**FYV8 Protein FYV8 in Saccharomyces cerevisiae**

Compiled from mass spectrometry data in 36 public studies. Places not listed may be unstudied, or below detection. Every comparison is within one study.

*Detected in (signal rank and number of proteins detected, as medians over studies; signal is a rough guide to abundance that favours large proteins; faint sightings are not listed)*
* colonies [#1600 of 2500 (1 study)]
* cultured cells [#2200 of 3600 (28 studies, middle half 1500 to 2400)]

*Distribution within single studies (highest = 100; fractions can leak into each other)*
* fractions of cultured cells: 50 kDa filter retentate 100, 30 kDa filter retentate 73, 100 kDa filter retentate 48

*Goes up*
* haploid Saccharomyces cerevisiae cells grown in SCD medium; prior heat shock vs no heat shock, 1 h glucose starvation: 1.9x (n=4)

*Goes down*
* whole cells of Saccharomyces cerevisiae strain BY4741; oleate vs glucose as carbon source: 1.5x (n=4)
* mitochondria isolated from Saccharomyces cerevisiae YPH499 cells; 37 °C vs 23 °C in wild type: 2x (n=4)

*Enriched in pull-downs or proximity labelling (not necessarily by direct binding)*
* anti-GFP pull-downs from Saccharomyces cerevisiae cells expressing GFP or GFP-Sgt1; GFP-Sgt1 pull-down vs GFP alone, at 30 °C: 3.1x (n=4)
* anti-GFP pull-downs from Saccharomyces cerevisiae cells expressing GFP or GFP-Sgt1; GFP-Sgt1 pull-down vs GFP alone, after heat shock at 42 °C for 30 min: 9.3x (n=4)

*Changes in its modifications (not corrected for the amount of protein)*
* S100 phosphorylation (P46949): Saccharomyces cerevisiae cells grown in SD medium; 8 days of starvation vs exponential growth, both untreated: 15x lower (n=3)
* S100 phosphorylation (P46949): Saccharomyces cerevisiae BY4741 cells; starvation vs exponential growth: 7.1x lower (n=2)
* S134 phosphorylation (P46949): Saccharomyces cerevisiae wild-type cells grown in synthetic dextrose complete medium; nitrogen starvation vs exponential growth, wild type: 1.5x lower (n=6)
* S137 phosphorylation (P46949): Saccharomyces cerevisiae wild-type cells grown in synthetic dextrose complete medium; nitrogen starvation vs exponential growth, wild type: 2.7x higher (n=6)
* S163 phosphorylation (P46949): Saccharomyces cerevisiae wild-type cells grown in synthetic dextrose complete medium; nitrogen starvation vs exponential growth, wild type: 2x higher (n=6)
* S182 phosphorylation (P46949): Saccharomyces cerevisiae BY4741 cells; starvation vs exponential growth: 3x lower (n=2)
* S2 phosphorylation (P46949): Saccharomyces cerevisiae wild-type cells grown in synthetic dextrose complete medium; nitrogen starvation vs exponential growth, wild type: 1.5x higher (n=6)
* S238 phosphorylation (P46949): Saccharomyces cerevisiae BY4741 cells; starvation vs exponential growth: 2.3x lower (n=2)
* S243 phosphorylation (P46949): Saccharomyces cerevisiae wild-type cells grown in synthetic dextrose complete medium; nitrogen starvation vs exponential growth, wild type: 1.6x higher (n=6)
* S372 phosphorylation (P46949): W303 Saccharomyces cerevisiae cells synchronized in G1 with alpha factor and released; nocodazole mitotic arrest (90 min) vs early S-phase (30 min) after release from G1: 1.5x higher (n=3)
* S372 phosphorylation (P46949): Saccharomyces cerevisiae wild-type cells grown in synthetic dextrose complete medium; nitrogen starvation vs exponential growth, wild type: 1.6x lower (n=6)
* S384 phosphorylation (P46949): Saccharomyces cerevisiae cells grown in SD medium; 8 days of starvation vs exponential growth, both untreated: quantified only in day 8 untreated (n=3)
* S452 phosphorylation (P46949): Saccharomyces cerevisiae wild-type cells grown in synthetic dextrose complete medium; nitrogen starvation vs exponential growth, wild type: 2.3x lower (n=6)
* S458 phosphorylation (P46949): Saccharomyces cerevisiae wild-type cells grown in synthetic dextrose complete medium; nitrogen starvation vs exponential growth, wild type: 2.4x lower (n=6)
* S522 phosphorylation (P46949): Saccharomyces cerevisiae wild-type cells grown in synthetic dextrose complete medium; nitrogen starvation vs exponential growth, wild type: 1.5x lower (n=6)
* S56 phosphorylation (P46949): Saccharomyces cerevisiae cells grown in SD medium; 8 days of starvation vs exponential growth, both untreated: 3.3x lower (n=3)
* S56 phosphorylation (P46949): Saccharomyces cerevisiae cells grown in SD medium; heat shock vs exponential growth, both untreated: 3.1x lower (n=3)
* S56 phosphorylation (P46949): Saccharomyces cerevisiae BY4741 cells; starvation vs exponential growth: 2.6x lower (n=2)
* S681 phosphorylation (P46949): Saccharomyces cerevisiae cells grown in synthetic dextrose complete medium; rim15 deletion vs wild type, both treated with rapamycin for 1 h: 2.1x higher (n=3)
* S79 phosphorylation (P46949): Saccharomyces cerevisiae wild-type cells grown in synthetic dextrose complete medium; nitrogen starvation vs exponential growth, wild type: 1.7x higher (n=6)
* S92 phosphorylation (P46949): Saccharomyces cerevisiae BY4741 cells; starvation vs exponential growth: 5.9x lower (n=2)
* T167 phosphorylation (P46949): W303 Saccharomyces cerevisiae cells synchronized in G1 with alpha factor and released; nocodazole mitotic arrest (90 min) vs early S-phase (30 min) after release from G1: 2.3x lower (n=3)